Title: Arabidopsis thaliana SUS1, Sucrose synthase 1

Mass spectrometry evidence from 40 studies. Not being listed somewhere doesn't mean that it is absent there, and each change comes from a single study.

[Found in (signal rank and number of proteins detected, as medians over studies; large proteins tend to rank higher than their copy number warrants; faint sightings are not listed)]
cultured cells: no. 120 of 3500 (3 studies, 49 to 440)
cell suspension culture: no. 170 of 4800 (1 study)
root: no. 810 of 5700 (6 studies, 100 to 1600)
leaf: no. 690 of 3000 (6 studies, 330 to 2300)
whole plant: no. 1500 of 4600 (5 studies, 410 to 3000)
rosette: no. 1500 of 3800 (3 studies, 1200 to 3500)
mature pollen: no. 1600 of 3700 (1 study)
shoot: no. 2000 of 5200 (4 studies, 610 to 3200)
embryo: no. 1300 of 1900 (1 study)
seedling: no. 2100 of 5000 (10 studies, middle half 1600 to 2400)

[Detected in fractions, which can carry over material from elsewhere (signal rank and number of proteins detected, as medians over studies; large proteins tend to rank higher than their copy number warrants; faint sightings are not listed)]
cell suspension culture, soluble fraction: no. 120 of 6000 (1 study)
cultured cells, clathrin-coated vesicles: no. 840 of 3400 (1 study)

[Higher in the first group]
300 mM mannitol vs control, 6 h — roots of Arabidopsis thaliana Col-0 seedlings — 1.9× (n=4)
300 mM mannitol vs control, 12 h — roots of Arabidopsis thaliana Col-0 seedlings — 1.9× (n=4)
300 mM mannitol vs control, 24 h — roots of Arabidopsis thaliana Col-0 seedlings — 2.1× (n=4)
150 mM NaCl for 2 days vs untreated, in Col-0 — seedlings of Arabidopsis thaliana Col-0 — 2.3× (n=3)
var1-1 mutant vs wild type, under cold stress at 12 °C — whole Arabidopsis thaliana plants — 3.3× (n=3)
carbon starvation vs control with carbon — Arabidopsis thaliana Col-0 plants — 1.8× (n=4)
carbon starvation vs control with carbon, in atg5 knockout — Arabidopsis thaliana plants — 2.4× (n=4)
nitrogen starvation vs control with nitrogen, in atg5 knockout — Arabidopsis thaliana plants — 2.2× (n=4)
carbon starvation vs control with carbon, in atg7 knockout — Arabidopsis thaliana plants — 2.2× (n=4); this study has 3 more such comparisons

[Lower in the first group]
phosphate vs phosphate-starved — Arabidopsis thaliana suspension cell cultures — 1.5× (n=4)

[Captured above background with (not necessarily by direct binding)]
SCE1-mVenus pull-down vs VAM3-mVenus and SHR-mVenus negative-control pull-downs — anti-GFP pull-downs from Arabidopsis thaliana root cultures expressing SCE1-mVenus — quantified only in SCE1 control (n=3)
SWP73A-YFP pull-down vs YFP-only control — anti-GFP pull-downs from three-week-old Arabidopsis thaliana plants — 4.5× (n=6)
SWP73B-YFP pull-down vs YFP-only control — anti-GFP pull-downs from three-week-old Arabidopsis thaliana plants — 4.3× (n=6)
AtMC3-GFP pull-down vs wild-type (no GFP) pull-down, both after water withdrawal for 5 days — anti-GFP pull-downs from 3-week-old Arabidopsis thaliana plants — 17× (n=4)